# Os01g0207200 Os01g0207200 protein in Oryza sativa

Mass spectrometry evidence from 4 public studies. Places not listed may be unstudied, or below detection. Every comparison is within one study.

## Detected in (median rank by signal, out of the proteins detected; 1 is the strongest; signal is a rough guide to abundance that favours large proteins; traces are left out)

- seed: #980 of 6000 (1 study)
- leaf: #1900 of 7000 (2 studies, 1700 to 2100)
- seedling: #2300 of 4200 (1 study)
- shoot (Oryza sativa with Rhizoctonia solani): #2900 of 4300 (1 study)
- shoot: #2900 of 4300 (1 study)

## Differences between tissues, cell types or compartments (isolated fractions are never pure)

- seed vs leaf [Oryza sativa]: 2.9× higher (n=3)